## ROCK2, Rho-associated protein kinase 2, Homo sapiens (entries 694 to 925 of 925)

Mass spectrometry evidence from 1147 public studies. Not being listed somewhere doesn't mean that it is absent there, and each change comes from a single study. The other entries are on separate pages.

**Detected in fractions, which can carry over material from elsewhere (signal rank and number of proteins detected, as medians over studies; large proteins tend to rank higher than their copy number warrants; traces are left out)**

- Huh7 cells, cytoplasm — no. 320 of 5700 (1 study)
- platelets, secretome — no. 200 of 1900 (1 study)
- MDA-MB-231 cells, sheddome supernatant — no. 210 of 2100 (1 study)
- plasma cells, cell surface — no. 300 of 3500 (1 study)
- Caco-2 cells, extracellular vesicles — no. 230 of 1700 (1 study)
- neuroblastoma xenograft, plasma membrane — no. 380 of 4300 (1 study)
- MDA-MB-231 cells, culture medium — no. 340 of 3000 (1 study)
- hemodialysis filter membrane eluate, eluate — no. 200 of 1000 (1 study)
- HBEC34-KT cells, culture medium — no. 450 of 5000 (1 study)
- fibroblasts, nucleus — no. 530 of 6600 (1 study)
- fibroblasts, nucleus (Homo sapiens with Murine respirovirus) — no. 540 of 6600 (1 study)
- MHCC97L cells, extracellular vesicles — no. 280 of 1500 (1 study)
- platelets, extracellular vesicles — no. 220 of 810 (1 study)
- PC-3 cells, extracellular vesicles — no. 470 of 3600 (1 study)
- brain, sarkosyl-insoluble fraction — no. 410 of 2500 (1 study)
- MCF-7 cells, extracellular vesicles — no. 370 of 2000 (2 studies, 370 to 380)
- MIHA cells, extracellular vesicles — no. 360 of 1800 (1 study)
- glioblastoma cells, mitochondria-associated membranes — no. 750 of 7500 (1 study)
- K562 cells, NP-40-soluble fraction — no. 630 of 5400 (1 study)
- SW480 cells, extracellular vesicles — no. 410 of 2000 (1 study)
- blood plasma, depleted of abundant proteins — no. 560 of 3100 (2 studies, 330 to 800)
- Jurkat cells, extracellular vesicles — no. 690 of 4600 (1 study)
- glioblastoma cells, culture medium — no. 490 of 2300 (1 study)
- HNSCC cell lines, culture medium — no. 580 of 3000 (1 study)
- appendix, lysosome-enriched fraction — no. 530 of 2100 (1 study)
- COLO 205 cells, extracellular vesicles — no. 530 of 2100 (1 study)
- LS1034 cells, culture medium — no. 910 of 5700 (1 study)
- LAPC-4 cells, extracellular vesicles — no. 940 of 5600 (1 study)
- HEK293T cells, extracellular vesicles — no. 810 of 4200 (1 study)
- A549 cells, early endosomes (Homo sapiens with Influenza A virus) — no. 1100 of 7400 (1 study)
- U2OS cells, mitochondrial membranes — no. 760 of 3600 (1 study)
- HEK293 cells, soluble fraction — no. 830 of 4200 (1 study)
- A549 cells, late endosomes (Homo sapiens with Influenza A virus) — no. 1100 of 7200 (1 study)
- HT-29 cells, extracellular vesicles — no. 620 of 2300 (1 study)
- iPSC-derived astrocytes, extracellular vesicles — no. 780 of 3600 (1 study)
- iPSC-derived astrocytes, extracellular vesicles (Homo sapiens with JC polyomavirus) — no. 780 of 3600 (1 study)
- HT-29 cells, culture medium — no. 600 of 2200 (1 study)
- K562 cells, lysosomal insoluble fraction — no. 780 of 3600 (1 study)
- ASC52telo cells, extracellular vesicles — no. 790 of 3700 (1 study)
- SH-SY5Y cells, mitochondria — no. 710 of 3000 (1 study)
- Expi293F cells, extracellular vesicles — no. 730 of 2900 (1 study)
- white matter, extracellular vesicles — no. 830 of 3500 (1 study)
- PC-3 cells, membranes — no. 970 of 4600 (1 study)
- spinal cord, synaptoneurosomes — no. 1100 of 5500 (1 study)
- cancer-associated fibroblasts, culture medium — no. 1000 of 4100 (1 study)
- angular gyrus, Sarkosyl-soluble fraction — no. 1000 of 4000 (1 study)
- iPSC-derived astrocytes, culture medium — no. 940 of 3100 (1 study)
- colorectal cancer cell lines, culture medium — no. 1100 of 4100 (1 study)
- metastatic melanoma tissue, extracellular vesicles — no. 1400 of 6000 (1 study)
- K562 cells, lysosomes — no. 1100 of 3700 (1 study)
- pancreatic cancer cell lines, culture medium — no. 1200 of 4100 (1 study)
- angular gyrus, sarkosyl-insoluble fraction — no. 1600 of 7500 (1 study)
- lung cancer cell lines, culture medium — no. 1200 of 4100 (1 study)
- HEK293T cells, microsomes — no. 1500 of 6400 (1 study)
- IMR-90 cells, soluble fraction — no. 1800 of 7100 (1 study)

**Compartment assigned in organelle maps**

- cytoplasm — MRC-5 cells, liver
- plasma membrane — HFFF2 cells, iNeurons
- cytosol — SGBS adipocytes, SGBS preadipocytes
- nucleus — CFBE41o- cells

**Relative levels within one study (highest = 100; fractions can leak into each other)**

- pleura cancer cell lines 100, large intestine cancer cell lines 88, soft tissue cancer cell lines 77, stomach cancer cell lines 75, down to upper aerodigestive tract cancer cell lines 35
- MDA-MB-157 cells 100, HCC38 cells 93, HCC1143 cells 88, HCC1419 cells 75, down to T47D cells 43
- MDA-MB-231 cells 100, MDA-MB-468 cells 88, SUM185PE cells 82, HCC1937 cells 74, down to HCC2157 cells 34
- hepatic stellate cells 100, liver sinusoidal endothelial cells 73, Kupffer cells 42, hepatocytes 12
- foreskin fibroblasts 100, embryoid bodies 55, induced pluripotent stem cells 47
- HT-29 cells 100, RKO cells 48, induced pluripotent stem cells 32
- OCI-AML3 cells 100, SET-2 cells 70, HEL92.1.7 cells 57, U-937 cells 52, down to PLB-985 cells 22
- RPMI-7951 cells 100, SK-MEL-3 cells 75, A375 cells 67, SK-MEL-1 cells 60, down to G-361 cells 48
- TT cells 100, COR-L24 cells 66, KYSE-270 cells 59, SU.86.86 cells 44
- Caco-2 cells membranes 100, SK-BR-3 cells membranes 46, PNT2 cells membranes 26
- HUVEC 100, iPSC-derived endothelial cells 57, induced pluripotent stem cells 27
- HepG2 cells 100, SNU-387 cells 60, SNU-182 cells 54, HLE cells 51, down to Huh7 cells 28
- NCI-H2030 cells 100, LPS141 cells 82, SK-MEL-147 cells 63, SK-MEL-2 cells 63, down to Jurkat cells 36
- AsPC-1 cells 100, HPAC cells 60, SW1990 cells 43, PANC-1 cells 43, down to MIA PaCa-2 cells 26
- HepG2 cells 100, A549 cells 50, U2OS cells 44, K562 cells 36, down to LNCaP cells 9
- PANC-1 and stellate cell co-culture 100, PANC-1 cells 95, pancreatic stellate cells 29
- CaOV3 cells 100, SK-OV-3 cells 65, KURAMOCHI cells 55, JHOC-5 cells 49, down to NIH:OVCAR-3 cells 35
- fractions of HEK293T cells: whole 100, microsomes 67, REEP5-positive ER membrane vesicles 45
- fractions of HEK293T cells: whole 100, microsomes 79, SEC61b-positive ER membrane vesicles 55

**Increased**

- human A549 lung carcinoma cells (lysate) | actinomycin D + nutlin-3a vs untreated | 1.5x (n=3)
- human ASC/TERT1 adipose-derived mesenchymal stem cells carrying an empty vector | osteogenic induction for 14 days vs growth medium (day 0), mock control cells | 1.7x (n=3)
- human ASC/TERT1 adipose-derived mesenchymal stem cells carrying a control shRNA vector | osteogenic induction for 14 days vs growth medium (day 0), control shRNA cells | 1.5x (n=3)
- plasma-derived extracellular vesicles from patients with visceral leishmaniasis | 3 months after liposomal amphotericin B treatment vs active disease before treatment | 2.3x (n=3, technical repeats)
- human Calu-3 cells | SARS-CoV-2 infection (24 h) vs mock | 1.8x (n=3)
- human cerebral organoids derived from stem cells | day 43 vs day 0 of differentiation | 1.4x (n=4)
- human cerebral organoids derived from stem cells | day 70 vs day 0 of differentiation | 1.4x (n=4)
- human cerebral organoids derived from stem cells | day 120 vs day 0 of differentiation | 1.4x (n=4)
- 10-week cortical organoids differentiated from human induced pluripotent stem cells vs human induced pluripotent stem cells (UCLiOO017-A-1 line) | cortical organoids (BrainPhys medium) vs undifferentiated iPSCs | 1.9x (n=3)
- embryoid bodies differentiated from human H9 embryonic stem cells vs human H9 embryonic stem cells | embryoid body differentiation vs undifferentiated stem cells | 1.3x (n=3)
- microdissected parenchymal regions of pancreas from pancreatic ductal adenocarcinoma patients | neoplastic parenchyma vs histologically healthy acinar parenchyma | 1.5x (n=9)
- patient-derived GNS166 glioma stem cells cultured as adherent neural stem cell cultures | 5 µM FRB44 vs untreated | 1.7x (n=4)
- patient-derived GNS166 glioma stem cells cultured as adherent neural stem cell cultures | 5 µM FRB56 vs untreated | 1.6x (n=4)
- human HT-29 colorectal adenocarcinoma cells | 25 µM mitragynine (24 h) vs DMSO vehicle | 1.6x (n=5)
- human hiPSC-derived Ngn2-induced neurons vs human hiPSCs | Ngn2-induced neurons (18 days) vs hiPSCs | 1.6x (n=2)
- small extracellular vesicles from the supernatant of human iPSC-derived astrocytes | TNFα and IL-1β stimulation (14 days) vs unstimulated | 1.7x (n=5)
- human iPSC-derived cardiomyocytes | day 60 vs day 5 of maturation, cTnC D65A mutant | 2.2x (n=3)
- human iPSC-derived endothelial cells vs human induced pluripotent stem cells | iPSC-derived endothelial cells (day 21) vs undifferentiated iPSCs | 2.2x (n=3)
- human induced pluripotent stem cells differentiated into keratinocytes in culture | day 17 of differentiation vs day 0 | 1.7x (n=5)
- human K029A melanoma cells | chronic BRAF-inhibitor resistant vs parental, both DMSO-treated | 1.4x (n=3)
- liver tissue from patients with hepatocellular carcinoma | hepatocellular carcinoma tumor vs adjacent non-tumor tissue | 1.5x (n=124)
- human MDA-MB-231 breast cancer cells vs human MCF-10A breast epithelial cells | MDA-MB-231 triple-negative breast cancer cells vs non-tumorigenic MCF-10A cells | 2.1x (n=9)
- human MDA-MB-231 triple-negative breast cancer cells | radioresistant vs parental (radiosensitive) | 1.9x (n=3)
- human MDA-MB-231BR breast cancer cells | Plasmax vs DMEM culture medium | quantified only in Plasmax (n=3)
- human MHH-ES-1 Ewing sarcoma cells with doxycycline-inducible EWSR1-FLI1 shRNA | doxycycline-induced EWSR1-FLI1 knockdown vs untreated | 1.6x (n=3)
- human PC3 prostate cancer cells vs human RWPE-1 benign prostate epithelial cells | PC3 prostate cancer cells vs benign RWPE-1 cells, both in MEM | 2.3x (n=3)
- human RD embryonal rhabdomyosarcoma cells | STAU1 knockdown vs control | 3.1x (n=3)
- right ventricular myocardium of human hearts | HFrEF without right ventricular dysfunction vs non-failing donor hearts | 1.7x (n=10)
- right ventricular myocardium of human hearts | HFrEF with right ventricular dysfunction vs non-failing donor hearts | 1.8x (n=10)
- full-thickness skin biopsies from leg wounds of healthy older adults | 2 days after wounding vs 1 day after wounding | 1.7x (n=14)
- human SUM159 breast cancer cells | MZ1-resistant vs parental | 1.9x (n=4)
- culture supernatant of human THP-1 cells | TNF plus cycloheximide (24 h) vs before treatment | 12x (n=4)
- tissue-engineered human veins | reconditioning with whole blood vs decellularized | 2.7x (n=15)

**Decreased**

- human A375 melanoma cells | 6-thioguanine vs untreated, in parental cells | 4.1x (n=3, technical repeats)
- human A549 lung adenocarcinoma cells | dexamethasone (1 µM, 48 h) vs untreated | 1.5x (n=4)
- human acute myeloid leukaemia cells | TGS1 knockdown vs control shRNA | 1.6x (n=3)
- large extracellular vesicles isolated from blood plasma of healthy adults | 7 days storage vs immediate processing, citrate tube | 3.4x (n=3)
- colorectal cancer patient-derived organoid cells expanded in culture | interferon gamma (600 ng/ml, 48 h) vs DMSO vehicle control | 2.1x (n=3)
- secreted proteins in conditioned medium of cultured human cells | STM METTL3 inhibitor vs DMSO | 1.7x (n=4)
- normal human dermal fibroblasts cultured in vitro | conversion into adipocyte-like cells vs non-converted fibroblasts | 5.3x (n=6)
- human neocortex-derived neuroepithelial stem cell cultures | 30 days of differentiation vs undifferentiated stem cells | 3.2x (n=3)
- human neocortex-derived neuroepithelial stem cell cultures | 60 days of differentiation vs undifferentiated stem cells | 3.3x (n=3)
- human neocortex-derived neuroepithelial stem cell cultures | 90 days of differentiation vs undifferentiated stem cells | 3x (n=3)
- human neocortex-derived neuroepithelial stem cell cultures | 120 days of differentiation vs undifferentiated stem cells | 2.7x (n=2)
- frontal cortex tissue homogenates from human donors | cerebral amyloid angiopathy vs non-demented controls (Braak 0-3) | 1.8x (n=5)
- human HCT116 colorectal cancer cells | CSC-enriched spheroids in serum-free 3D culture vs adherent parental cells in serum-containing medium | 2x (n=3)
- human HEK293T cells | cysteine-free medium vs complete medium (24 h) | 2.3x (n=4)
- human HEK293T cells | MLN4924 vs DMSO in cysteine-free medium | 3.1x (n=4)
- human HFF-1 foreskin fibroblasts | HCMV infection (72 h) vs mock, in wild-type cells | 1.6x (n=4)
- human HMC3 microglial cells | narciclasine (24 h) vs DMSO | 1.8x (n=3)
- secreted proteins in serum-free conditioned medium of human HS-5 bone marrow stromal cells | LYN knockout vs wild type | quantified only in LYN WT (n=3)
- proliferative early-passage human IMR90 lung fibroblasts | DMAG-17 (3 days) vs untreated | 1.8x (n=3)
- human induced pluripotent stem cells 201B7 vs human dermal fibroblasts HDF1388 in culture | iPSC 201B7 vs parental dermal fibroblasts | 3x (n=3)
- infrarenal abdominal aorta tissue from human adults | aneurysm tissue without thrombus vs control aorta | 2.6x (n=5)
- human NGN3-inducible iPSC-derived neurons (NGN3m line) differentiated in culture | day 5 vs day 3 of doxycycline-induced NGN3 differentiation | 1.6x (n=3)
- human Ff-I01 iPSCs differentiated into hepatocyte-like cells in 2D culture | day 7 of differentiation vs day 0 iPSCs | 1.8x (n=3)
- human Ff-I01 iPSCs differentiated into hepatocyte-like cells in 2D culture | day 9 of differentiation vs day 0 iPSCs | 1.6x (n=3)
- human Ff-I01 iPSCs differentiated into hepatocyte-like cells in 2D culture | day 11 of differentiation vs day 0 iPSCs | 1.4x (n=3)
- human Ff-I01 iPSCs differentiated into hepatocyte-like cells in 2D culture | day 13 of differentiation vs day 0 iPSCs | 1.3x (n=3)
- human Ff-I01 iPSCs differentiated into hepatocyte-like cells in 2D culture | day 17 of differentiation vs day 0 iPSCs | 1.5x (n=2)
- lysosomes isolated by Lyso-IP from human K562 CRISPRi cells (total lysosomal extract) | ATP6V1E1 knockdown vs non-targeting control | 2x (n=3)
- human K562 chronic myeloid leukemia cells and their imatinib-resistant derivative ImR | imatinib-resistant ImR vs parental K562, both drug-free | 1.3x (n=4)
- human LNCaP prostate cancer cells vs human RWPE-1 benign prostate epithelial cells | LNCaP prostate cancer cells vs benign RWPE-1 cells, both in MEM | 1.7x (n=3)
- mitochondria isolated from human MCF-7 cells | hypoxia (1% O2) vs normoxia | 2.2x
- WHO grade I meningioma tumour tissue from patients | formalin-fixed paraffin-embedded vs fresh frozen preservation | 1.8x (n=8)
- primary human myotubes differentiated in culture from skeletal muscle myoblasts in serum-free medium | day 10 vs day 1 of differentiation, with IGF1 | 1.6x (n=4)
- human NCI-H1944 lung adenocarcinoma cells | IFN-γ (48 h) vs no IFN-γ, both with negative control siRNA | 1.3x (n=3)
- human NCI-H1944 lung adenocarcinoma cells | IFN-γ (48 h) vs no IFN-γ, both with PTP4A1 siRNA | 1.3x (n=3)
- human PaTu-8902 pancreatic cancer cells | 500 nM brequinar (7 days) vs DMSO | 1.4x (n=3)
- human PaTu-8902 pancreatic cancer cells | 5 uM brequinar (7 days) vs DMSO | 1.3x (n=3)
- human ReNcell neural stem cells differentiated into neurons | day 18 vs day 0 of neuronal induction, 3D culture | 1.3x (n=2)
- human SH-SY5Y neuroblastoma cells | retinoic acid (7 days) vs vehicle | 1.8x (n=3)
- human SH-SY5Y neuroblastoma cells | differentiation for 10 days vs undifferentiated, wild type | 1.8x (n=3)
- human SKBR3 cells | 10-fold excess cysteine vs complete medium (24 h) | 2x (n=3)
- PMA-differentiated human THP-1 macrophages vs human THP-1 cells | PMA-differentiated M0 macrophages vs undifferentiated THP-1 monocytes | 1.5x (n=3)
- human UM-Chor1 chordoma cells expressing Cas9 | TBXT-inhibiting DARPin D4 vs control DARPin E3_5, both with non-targeting sgRNA | 1.7x (n=3)

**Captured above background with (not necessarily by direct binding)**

- anti-FLAG pull-downs from human 293GP cells | FLAG-RSK3 pull-down vs empty FLAG vector pull-down | quantified only in FLAG-RSK3 (n=3)
- streptavidin pull-downs from human cells expressing MyrPalm-BirA* | biotin vs no biotin in MyrPalm-BirA* cells | quantified only in MyrPalm plus biotin (n=4)
- streptavidin pull-downs from human cells expressing MyrPalm-BirA* vs streptavidin pull-downs from human cells expressing BirA* | MyrPalm-BirA* with biotin vs non-targeted BirA* | quantified only in MyrPalm plus biotin (n=3)
- streptavidin pull-downs of biotinylated proteins from fixed human cultured cells | 45S rRNA FISH+ labeling vs control | 3.4x (n=3)
- immunoprecipitates from DSP-crosslinked human HCT116 cells | anti-Protrudin immunoprecipitation vs no-antibody control | quantified only in Protrudin IP (n=3)
- streptavidin pull-downs from human Flp-In T-REx HEK293 cells expressing BirA* fusion proteins, treated with tetracycline and biotin | EPHB6-BirA*-FLAG pull-down vs YFP-BirA*-FLAG control | quantified only in EPHB6 bait (n=3)
- streptavidin pull-downs of biotinylated proteins from human Flp-In T-REx HEK293 cells | TurboID-TTC5 pull-down vs untagged cells, both DMSO | 2.5x (n=2)
- anti-HA pull-downs from human HEK293 cells | CPOX-HA pull-down vs mock | quantified only in CPOX-HA (n=4)
- pull-downs from the nuclear fraction of DSP-crosslinked human HEK293-F cells | anti-CCT3 IP vs mock IgG IP, nuclear fraction | quantified only in nucleus CCT3 (n=4)
- human 293T cells expressing APEX2 alone or APEX2-tagged ER exit site components | APEX2-SEC12 vs APEX2 alone, in parental cells | quantified only in PAR SEC12 (n=4)
- human 293T cells expressing APEX2 alone or APEX2-tagged ER exit site components | APEX2-SEC13 vs APEX2 alone, in parental cells | quantified only in PAR SEC13 (n=4)
- human 293T cells expressing APEX2 alone or APEX2-tagged ER exit site components | APEX2-SEC23B vs APEX2 alone, in parental cells | quantified only in PAR SEC23B (n=4)
- human 293T cells expressing APEX2 alone or APEX2-tagged ER exit site components | APEX2-SEC24A vs APEX2 alone, in parental cells | quantified only in PAR SEC24A (n=4); this study has 6 more such comparisons
- pull-downs of SFB-tagged proteins from human HEK293T cells | SFB-FAM134B pull-down vs SFB-empty pull-down, both with non-targeting siRNA | 2.1x (n=3)
- streptavidin pull-downs from human HEK293 T-REx cells expressing BirA*-FLAG fusions, induced with tetracycline and treated with biotin | EPHA2-BirA*-FLAG BioID vs YFP-BirA*-FLAG control | 9.6x (n=3)
- streptavidin pull-downs of biotinylated proteins from human MRC-5/hTERT lung fibroblasts expressing TurboID fusions | IFNAR2-TurboID vs Lyn11-GFP-TurboID, both with IFN-α2 for 20 min | 2.4x (n=3)
- XO44 probe pull-downs from human MV4-11 cells | 1 µM XO44 probe vs no probe (DMSO only) | 5.8x (n=2)
- streptavidin pull-downs of biotinylated proteins from human RPE1 cells stably expressing mCherry-p62 | miniTurbo-mCherry-p62 proximity labelling vs mCherry-p62 without miniTurbo | 2.9x (n=4)
- immunoprecipitates from human U2OS cells | MCL1 pull-down vs control IgG, in control siRNA cells | quantified only in MCL1 IP, control siRNA (n=3)
- immunoprecipitates from human U2OS cells | MCL1 pull-down vs control IgG, in HUWE1 siRNA cells | quantified only in MCL1 IP, HUWE1 knockdown (n=3)

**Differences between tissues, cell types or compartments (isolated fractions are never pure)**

- Homo sapiens | embryonal carcinoma cells vs foreskin fibroblasts | quantified only in Fibroblasts (n=3)
- extracellular vesicles isolated by density gradient from postmortem brain tissue of individuals with Alzheimer's disease | density fraction 4 (endo-lysosomal-enriched EVs) vs fraction 1 (plasma membrane-enriched EVs) | 1.7x higher (n=8)
- Homo sapiens CD4+ T cells | nucleus vs cytosol, resting cells | 4.2x lower (n=3)
- Homo sapiens CD4+ T cells | membrane/organelle fraction vs cytosol, resting cells | 3.4x lower (n=3)
- cortical brain tissue of healthy adult humans | isolated cerebral vessels vs bulk cortical tissue | 3.3x lower (n=4)
- Homo sapiens | embryonic stem cells vs foreskin fibroblasts | quantified only in Fibroblasts (n=3)
- Homo sapiens | fibroblasts vs embryonic stem cells | 2x higher (n=3)
- laser-capture microdissected formalin-fixed lung tissue from humans | fibroblastic foci vs IPF alveoli | 4x higher (n=12)
- Homo sapiens | fibroblasts vs iPSCs | 2.1x higher (n=3)
- Homo sapiens | foreskin fibroblasts vs H9 embryonic stem cells | 1.6x higher (n=3)
- Homo sapiens | foreskin fibroblasts vs HS980 embryonic stem cells | 1.5x higher (n=3)
- Homo sapiens HEK293F cells | nuclear fraction vs cytoplasmic fraction | 1.8x lower (n=4)
- human HEK293T cells expressing cleavable epitope-tagged REEP5 | microsomes vs cell lysate | 1.6x lower (n=3)
- human HEK293T cells expressing cleavable epitope-tagged SEC61b | microsomes vs cell lysate | 1.3x lower (n=3)
- Homo sapiens | hepatic stellate cells vs hepatocytes | 8.9x higher (n=3)
- Homo sapiens | HepG2 cells vs PH5CH hepatocytes | 2.5x higher (n=3)
- Homo sapiens | HT-29 cells vs iPSCs | 3.2x higher (n=3)
- Homo sapiens | HUVECs vs iPSCs | 3.4x higher (n=3)
- Homo sapiens | KURAMOCHI vs NIHOVCAR3 cells | 1.5x higher (n=6)
- Homo sapiens | KURAMOCHI vs CAOV3 cells | 1.8x lower (n=6)
- sorted cells of the IDH1-mutant astrocytoma-derived line LGG275 after growth factor withdrawal | CD44-negative GLAST-negative oligodendrocyte-like cells vs CD44-positive GLAST-positive astrocyte-like cells | 1.5x lower (n=3)
- Homo sapiens | liver sinusoidal endothelial cells vs hepatocytes | 6.3x higher (n=3)
- extracellular vesicles from human MDA-MB-231 breast cancer cells | MoVes vs small EVs | 1.9x higher (n=3)
- human neural stem cells | nucleus vs whole cell input | 1.6x lower (n=4)
- human neural stem cells | nucleus vs cytosol | 1.6x lower (n=4)
- Homo sapiens | hSYN1::dTomato+ neurons vs SOX2::EGFP+ progenitors at day 60 | 1.4x lower (n=3)
- Homo sapiens | RKO cells vs iPSCs | 1.5x higher (n=3)
- human SW480 colorectal cancer cells | small extracellular vesicles vs cell lysate | 2.7x higher (n=3)
- human SW480 colorectal cancer cells | large extracellular vesicles vs cell lysate | 3.3x higher (n=3)
- human SW480 colorectal cancer cells | small membrane-bound remnants vs cell lysate | 3.9x higher (n=3)
- human SW620 colorectal cancer cells | small extracellular vesicles vs cell lysate | 1.9x higher (n=3)
- human SW620 colorectal cancer cells | large extracellular vesicles vs cell lysate | 2.3x higher (n=3)
- human SW620 colorectal cancer cells | small membrane-bound remnants vs cell lysate | 2.3x higher (n=3)
- Homo sapiens trophectoderm stem cells | extracellular vesicles vs whole cell lysate | 1.6x higher (n=6)

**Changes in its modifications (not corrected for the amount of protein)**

- S1132 phosphorylation (O75116): differentiated human SGBS adipocytes at day 12 | 2 µM rosiglitazone vs solvent control | 2.5x higher (n=4)
- S1132 phosphorylation (O75116): differentiated human SGBS adipocytes at day 12 vs human SGBS preadipocytes | differentiated adipocytes (solvent) vs preadipocytes | 3.2x higher (n=4)
- S1133 phosphorylation (O75116): differentiated human SGBS adipocytes at day 12 | 2 µM rosiglitazone vs solvent control | 2.8x higher (n=4)
- S1133 phosphorylation (O75116): differentiated human SGBS adipocytes at day 12 vs human SGBS preadipocytes | differentiated adipocytes (solvent) vs preadipocytes | 2.2x higher (n=4)
- S1134 phosphorylation (O75116): human HCT116 cells | Salmonella infection (30 min) vs uninfected | 1.6x higher (n=3)
- S1137 phosphorylation (O75116): differentiated human SGBS adipocytes at day 12 | 2 µM rosiglitazone vs solvent control | 2.8x higher (n=4)
- S1137 phosphorylation (O75116): differentiated human SGBS adipocytes at day 12 vs human SGBS preadipocytes | differentiated adipocytes (solvent) vs preadipocytes | 2.2x higher (n=4)
- S1361 phosphorylation (O75116): human HCT116 cells | Salmonella infection (30 min) vs uninfected | 3.8x lower (n=3)
- S1361 phosphorylation (O75116): human HCT116 cells | Salmonella infection (2 h) vs uninfected | 2.4x lower (n=3)
- S1361 phosphorylation (O75116): human HCT116 cells | Salmonella infection for 2 h vs 30 min | 1.8x higher (n=3)
- S1374 phosphorylation (O75116): human BT-474 cells | 10% serum (10 min) vs untreated | 2.4x lower (n=4)
- S1374 phosphorylation (O75116): human OVCAR5 ovarian cancer cells | cisplatin for 24 h vs untreated, V5-CT45 cells | 1.6x lower (n=4)
- S1374 phosphorylation (O75116): human RPE1 epithelial cells | DYRK1B-SFB overexpression (doxycycline, 36 h) vs DYRK1B control line | 3.6x higher (n=2)
- S1374 phosphorylation (O75116): human RPE-1 retinal pigment epithelial cells | DYRK1A(WT)-SFB overexpression vs parental | 1.5x lower (n=4)
- S1374 phosphorylation (O75116): human RPE-1 retinal pigment epithelial cells | kinase-dead DYRK1A(K188R)-SFB vs wild-type DYRK1A-SFB overexpression | 1.5x higher (n=4)
- S1374 phosphorylation (O75116): human pluripotent stem cells differentiating into cerebral organoids | 8 days vs 0 min of differentiation | 3x higher (n=4)
- S1379 phosphorylation (O75116): human BL-2 Burkitt lymphoma cells | 30 min anti-IgM stimulation vs unstimulated, both with DMSO solvent | 2.5x higher (n=2)
- S1379 phosphorylation (O75116): human cardiac myocytes (HCM) in culture | 10% serum (10 min) vs untreated | 2.1x lower (n=4)
- S425 phosphorylation (O75116): human cardiac myocytes (HCM) in culture | 10% serum (10 min) vs untreated | 28x lower (n=4)
- S425 phosphorylation (O75116): human ML-1 cells | 10% serum (10 min) vs untreated | 1.7x lower (n=4)
- T635 phosphorylation (O75116): human SW-480 colorectal adenocarcinoma cells | LB-100 (4 µM, 12 h) vs untreated | 3.4x higher (n=4)
- Y722 phosphorylation (O75116): human K562 chronic myeloid leukemia cells and their imatinib-resistant derivative ImR | imatinib vs untreated in K562 | 1.9x lower (n=4)
- Y722 phosphorylation (O75116): human SW620 colorectal carcinoma cells | regorafenib, selumetinib, vemurafenib and GDC-0994 combination vs vehicle | 2.7x lower (n=2)